## Psmb3 (Proteasome subunit beta type-3) in Mus musculus (entries 1 to 229 of 459)

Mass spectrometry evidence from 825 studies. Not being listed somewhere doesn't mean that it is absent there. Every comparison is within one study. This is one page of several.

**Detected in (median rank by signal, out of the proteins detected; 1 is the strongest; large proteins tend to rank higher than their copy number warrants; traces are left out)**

  oocytes and preimplantation embryos — rank 160 of 2600 (1 study)
  cultured microglia — rank 280 of 7000 (1 study)
  Hepa 1-6 cells — rank 310 of 6100 (2 studies, 250 to 380)
  thymus — rank 370 of 7800 (3 studies, 330 to 510)
  small intestine — rank 320 of 5200 (3 studies, 220 to 1100)
  neuroblastoma tumor — rank 420 of 8200 (2 studies, 250 to 580)
  cortical cultures (Mus musculus with Human alphaherpesvirus 1) — rank 300 of 4100 (1 study)
  blood myeloid cells — rank 380 of 6000 (1 study)
  C2C12 myoblasts — rank 210 of 1700 (1 study)
  iKras PDAC cells — rank 370 of 5100 (1 study)
  pancreatic cancer organoids — rank 370 of 5100 (1 study)
  cortical cultures — rank 380 of 4200 (1 study)
  splenic red pulp macrophages — rank 470 of 6400 (1 study)
  peritoneal macrophages — rank 510 of 6800 (1 study)
  spleen T cells — rank 380 of 3300 (1 study)
  neural progenitor cells — rank 450 of 4600 (2 studies, 440 to 450)
  CD8+ T cells — rank 550 of 6500 (15 studies, middle half 470 to 740)
  spinal cord macrophages — rank 630 of 8400 (1 study)
  CD4+ T cells — rank 570 of 6600 (8 studies, middle half 320 to 1300)
  round spermatids — rank 550 of 6100 (2 studies, 240 to 860)
  T-cell blasts — rank 460 of 4100 (1 study)
  IMG microglial cells — rank 630 of 7700 (2 studies, 580 to 680)
  alveolar macrophages — rank 460 of 4000 (1 study)
  activated B cells — rank 650 of 7800 (2 studies, 530 to 770)
  calvarial osteoblasts — rank 520 of 4800 (1 study)
  sperm — rank 490 of 4200 (3 studies, 370 to 720)
  cortical thymic epithelial cells — rank 420 of 2900 (1 study)
  T cells — rank 560 of 5100 (4 studies, 430 to 1200)
  spinal cord stem cell cultures — rank 550 of 4900 (1 study)
  CGR8 cells — rank 610 of 6000 (1 study)
  blood progenitor cells — rank 720 of 8300 (1 study)
  natural killer cells — rank 540 of 4600 (2 studies, 310 to 760)
  BV-2 cells — rank 620 of 6000 (5 studies, 350 to 1100)
  hematopoietic progenitor cells — rank 660 of 6600 (1 study)
  spleen B cells — rank 630 of 5900 (2 studies, 550 to 710)
  small cell lung cancer cells — rank 620 of 5700 (1 study)
  gastruloids — rank 580 of 5000 (1 study)
  microglia — rank 620 of 5600 (10 studies, middle half 490 to 840)
  retinal progenitor cells — rank 580 of 4700 (1 study)
  head — rank 650 of 5800 (1 study)
  mammary tumor cells — rank 450 of 2800 (2 studies, 380 to 510)
  cortico-hippocampal neurons — rank 530 of 3800 (1 study)
  astrocytes — rank 720 of 6800 (2 studies, 300 to 1100)
  pericytes — rank 620 of 5000 (1 study)
  cytotoxic T cells — rank 710 of 6600 (5 studies, 300 to 860)
  spermatocytes — rank 750 of 7000 (1 study)
  ear dermis — rank 400 of 2000 (1 study)
  pluripotent stem cells — rank 750 of 7000 (1 study)
  rectus femoris muscle — rank 470 of 2700 (1 study)
  fetal liver HSPCs — rank 560 of 3800 (1 study)
  activated T cells — rank 430 of 2300 (1 study)
  somites — rank 790 of 7500 (1 study)
  lung neutrophils — rank 580 of 4000 (2 studies, 490 to 660)
  testis — rank 660 of 5200 (9 studies, middle half 630 to 760)
  anterior presomitic mesoderm — rank 790 of 7500 (1 study)
  blastocyst — rank 590 of 4200 (5 studies, 550 to 2000)
  monocytic MDSCs — rank 400 of 1900 (1 study)
  primary neurons — rank 880 of 9200 (1 study)
  γδT17 cells — rank 720 of 6100 (1 study)
  inhibitory forebrain neurons — rank 570 of 3800 (1 study)
  back skin dermis — rank 400 of 1900 (1 study)
  embryo head — rank 800 of 7400 (1 study)
  kidney glomerulus — rank 870 of 8800 (1 study)
  large intestine — rank 800 of 7300 (1 study)
  J774A.1 cells — rank 720 of 5900 (1 study)
  pancreatic epithelial cells — rank 700 of 5400 (1 study)
  activated splenocytes — rank 680 of 5000 (1 study)
  cortical GFP-negative cells — rank 600 of 3900 (2 studies, 310 to 880)
  GT1-7 cells — rank 580 of 3700 (1 study)
  3T3-L1 adipocytes — rank 520 of 3000 (1 study)
  lens fiber cells — rank 460 of 2300 (1 study)
  posterior presomitic mesoderm — rank 830 of 7400 (1 study)
  LM3 cells — rank 730 of 5800 (1 study)
  rod photoreceptors — rank 320 of 1100 (1 study)
  Pfa1 cells — rank 630 of 4100 (1 study)
  adipose tissue — rank 800 of 6500 (1 study)
  neural retina — rank 780 of 6200 (2 studies, 490 to 1100)
  blood serum — rank 290 of 840 (3 studies, 280 to 500)
  BMA3.1A7 cells — rank 740 of 5500 (1 study)
  bone marrow pro/pre-B cells — rank 650 of 4200 (1 study)
  macrophages — rank 750 of 5500 (2 studies, 660 to 830)
  gonadal adipose tissue — rank 820 of 6400 (1 study)
  spleen — rank 800 of 6100 (13 studies, middle half 650 to 1100)
  neocortex — rank 740 of 5100 (1 study)
  RAW264.7 cells — rank 740 of 5100 (4 studies, 620 to 820)
  peripheral nerve — rank 560 of 2900 (1 study)
  lens — rank 580 of 3100 (2 studies, 370 to 780)
  paw skin — rank 880 of 6900 (2 studies, 560 to 1200)
  marginal zone B cells — rank 740 of 4900 (1 study)
  splenic marginal zone B cells — rank 740 of 4900 (1 study)
  MEF cells — rank 760 of 5100 (1 study)
  preosteoclasts — rank 790 of 5600 (1 study)
  primary myoblasts — rank 760 of 5000 (2 studies, 570 to 950)
  forepaw — rank 630 of 3500 (1 study)
  soleus muscle — rank 720 of 4500 (6 studies, 530 to 1800)
  pre-B cells — rank 590 of 3000 (2 studies, 500 to 670)
  pancreatic islets — rank 820 of 5700 (6 studies, 590 to 1700)
  hippocampal slice culture — rank 450 of 1800 (1 study)
  saliva — rank 560 of 2700 (1 study)
  triceps brachii muscle — rank 480 of 2000 (1 study)
  embryonic stem cells — rank 770 of 5000 (25 studies, middle half 580 to 980)
  AML12 cells — rank 690 of 4100 (3 studies, 650 to 1300)
  bEnd.3 cells — rank 800 of 5300 (2 studies, 590 to 1000)
  brain interstitial fluid — rank 250 of 510 (1 study)
  cancer-associated fibroblasts — rank 810 of 5500 (1 study)
  prostate — rank 610 of 3100 (2 studies, 580 to 640)
  Hoxb8-derived macrophages — rank 790 of 5100 (2 studies, 600 to 990)
  Pfa1 embryonic fibroblasts — rank 480 of 1900 (1 study)
  ileum — rank 870 of 6100 (1 study)
  nucleus pulposus — rank 730 of 4300 (1 study)
  subcutaneous white adipose tissue — rank 870 of 6100 (3 studies, 840 to 1200)
  RIL-175 cells — rank 490 of 1900 (1 study)
  pancreatic cancer cells — rank 950 of 7100 (1 study)
  tail tendon — rank 540 of 2300 (1 study)
  cortex — rank 660 of 3400 (4 studies, 550 to 1100)
  thoracic aorta — rank 1000 of 7900 (1 study)
  embryonic cerebral cortex — rank 900 of 6200 (2 studies, 860 to 930)
  lineage-negative bone marrow cells — rank 730 of 4000 (1 study)
  olfactory bulb — rank 790 of 4800 (2 studies, 500 to 1100)
  bone marrow-derived macrophages — rank 690 of 3600 (13 studies, middle half 480 to 1000)
  small mesenteric artery — rank 380 of 1100 (1 study)
  naive CD4+ T cells — rank 690 of 3500 (4 studies, 500 to 1100)
  distal colon — rank 910 of 6000 (1 study)
  NIH-3T3 cells — rank 760 of 4100 (8 studies, middle half 580 to 880)
  ovary — rank 990 of 6900 (2 studies, 700 to 1300)
  midbrain — rank 850 of 5100 (1 study)
  stomach — rank 1000 of 7700 (3 studies, 840 to 1400)
  Ba/F3 cells — rank 840 of 4900 (3 studies, 530 to 1400)
  spinal cord — rank 700 of 3400 (4 studies, 540 to 1500)
  naive CD8+ T cells — rank 830 of 4700 (2 studies, 780 to 880)
  brainstem — rank 850 of 5000 (2 studies, 530 to 1200)
  CLU177 cells — rank 790 of 4100 (1 study)
  ascites — rank 470 of 1500 (2 studies, 440 to 500)
  bone marrow-derived dendritic cells — rank 660 of 2900 (2 studies, 580 to 740)
  Hoxb8 progenitor cells — rank 860 of 4800 (1 study)
  ML-1 cells — rank 1000 of 7000 (1 study)
  embryonic fibroblasts — rank 880 of 4800 (24 studies, middle half 790 to 1300)
  proximal colon — rank 970 of 5900 (1 study)
  C2C12 cells — rank 980 of 6100 (2 studies, 760 to 1200)
  retina — rank 780 of 3800 (12 studies, middle half 640 to 1000)
  colon — rank 730 of 3300 (12 studies, middle half 660 to 920)
  muscle stem cells — rank 970 of 5900 (2 studies, 520 to 1400)
  metaphase II oocytes — rank 510 of 1600 (1 study)
  spermatogonia — rank 980 of 5900 (2 studies, 780 to 1200)
  lung fibroblasts — rank 1100 of 7100 (1 study)
  calvaria — rank 860 of 4600 (1 study)
  kidney medullary cells — rank 830 of 4200 (1 study)
  cardiac outflow tract — rank 1000 of 6200 (1 study)
  NCU10K cells — rank 770 of 3600 (1 study)
  RAW264.7 cells (Mus musculus with Streptococcus suis) — rank 680 of 2800 (1 study)
  bone marrow-derived dendritic cells (Mus musculus with Murine coronavirus) — rank 650 of 2600 (1 study)
  AML cells — rank 970 of 5600 (1 study)
  back skin — rank 780 of 3600 (1 study)
  forebrain — rank 1100 of 7600 (1 study)
  gonadal white adipocytes — rank 1200 of 7600 (1 study)
  Hoxb8-FL cells — rank 680 of 2600 (1 study)
  hippocampal neurons — rank 1100 of 7300 (2 studies, 920 to 1400)
  Hoxb8-derived neutrophils — rank 840 of 3900 (1 study)
  dorsal root ganglion — rank 1200 of 7900 (3 studies, 1000 to 2200)
  cortical neurons — rank 950 of 4900 (9 studies, middle half 910 to 1100)
  CT26 cells — rank 620 of 2100 (1 study)
  Y1 cells — rank 800 of 3400 (1 study)
  2-cell embryo — rank 590 of 1800 (2 studies, 480 to 690)
  oocytes — rank 820 of 3600 (5 studies, 550 to 3100)
  bone marrow neutrophils — rank 840 of 3700 (4 studies, 590 to 1800)
  bone marrow-derived macrophages (Mus musculus with Mycobacterium avium) — rank 640 of 2100 (1 study)
  spinal cord neural stem cells — rank 1000 of 5400 (1 study)
  bone marrow — rank 940 of 4400 (4 studies, 540 to 1800)
  NSC-34 cells — rank 1100 of 6300 (1 study)
  Th2 cells — rank 1200 of 7200 (2 studies, 820 to 1600)
  morula — rank 700 of 2400 (4 studies, 490 to 1900)
  cone photoreceptors — rank 480 of 1100 (1 study)
  granulosa cells — rank 820 of 3200 (1 study)
  LSK hematopoietic stem and progenitor cells — rank 570 of 1500 (1 study)
  mIMCD-3 cells — rank 1000 of 5100 (2 studies, 1000 to 1100)
  muscle satellite cells — rank 760 of 2700 (1 study)
  forebrain excitatory neurons — rank 1000 of 4700 (1 study)
  liver — rank 1000 of 4800 (91 studies, middle half 780 to 1300)
  tear fluid — rank 530 of 1300 (2 studies, 340 to 730)
  peritoneal mast cells — rank 1000 of 4700 (1 study)
  neural stem cells — rank 930 of 4000 (3 studies, 620 to 1500)
  heart infarct border zone — rank 790 of 2900 (1 study)
  right atrium — rank 1100 of 5500 (2 studies, 1000 to 1200)
  bronchoalveolar lavage fluid — rank 640 of 1900 (2 studies, 380 to 900)
  MutuDC cells — rank 1200 of 6400 (1 study)
  1-cell embryo — rank 660 of 2000 (2 studies, 560 to 760)
  immortalized bone marrow-derived macrophages — rank 990 of 4400 (5 studies, 640 to 2300)
  superior mesenteric artery — rank 740 of 2400 (1 study)
  C2C12 myotubes — rank 910 of 3700 (4 studies, 270 to 2100)
  forearm bone — rank 1200 of 6400 (1 study)
  brain endothelial cells — rank 1000 of 4900 (4 studies, 760 to 1200)
  lung — rank 1100 of 5000 (22 studies, middle half 740 to 1800)
  peritoneal exudate cells — rank 1000 of 4700 (1 study)
  MPC3 cells — rank 760 of 2500 (1 study)
  submandibular gland — rank 940 of 3900 (1 study)
  jejunum — rank 1100 of 5400 (3 studies, 200 to 1300)
  splenic CD4+ T cells — rank 630 of 1700 (1 study)
  N9 microglia — rank 1200 of 6300 (1 study)
  reprogrammed hepatocytes — rank 940 of 3800 (1 study)
  pancreas — rank 1300 of 7000 (3 studies, 1100 to 1300)
  blood plasma — rank 460 of 900 (6 studies, 300 to 700)
  skeletal muscle — rank 910 of 3500 (14 studies, middle half 740 to 1200)
  8-cell embryo — rank 680 of 1900 (4 studies, 550 to 2000)
  osteoclasts — rank 910 of 3400 (1 study)
  MIN6 cells — rank 1200 of 5600 (2 studies, 1100 to 1300)
  bone marrow monocytes — rank 1000 of 4100 (1 study)
  left atrium — rank 1100 of 5300 (2 studies, 1000 to 1300)
  dentate gyrus granule cell layer — rank 970 of 3700 (1 study)
  corpus callosum — rank 1100 of 5100 (2 studies, 860 to 1400)
  cecum — rank 1000 of 4200 (1 study)
  cortical neurons (Mus musculus with West Nile virus) — rank 1100 of 4800 (1 study)
  sublingual gland — rank 1000 of 3900 (1 study)
  intestinal epithelial cells — rank 1400 of 7300 (1 study)
  colon (Mus musculus with Citrobacter rodentium) — rank 1100 of 4700 (1 study)
  brain — rank 1200 of 5000 (42 studies, middle half 910 to 1400)
  striatum — rank 1200 of 5400 (8 studies, middle half 1000 to 1400)
  subcutaneous adipose tissue — rank 1300 of 6200 (2 studies, 700 to 1900)
  synovial fluid — rank 720 of 2000 (1 study)
  pelvis — rank 1300 of 6100 (1 study)
  middle cerebral artery — rank 540 of 1100 (1 study)
  kidney (Mus musculus with Mouse kidney parvovirus) — rank 760 of 2100 (1 study)
  immortalized macrophages — rank 980 of 3400 (2 studies, 630 to 1300)
  lung tumor — rank 1200 of 5000 (2 studies, 670 to 1700)
  sciatic nerve — rank 1200 of 5500 (6 studies, 480 to 1800)
  hippocampus — rank 1100 of 4200 (40 studies, middle half 790 to 1300)
  hepatoma cells — rank 1600 of 8600 (1 study)
  brown adipose tissue — rank 1100 of 4300 (11 studies, middle half 870 to 1400)
  aortic root — rank 840 of 2400 (1 study)
  circle of Willis — rank 1100 of 4000 (1 study)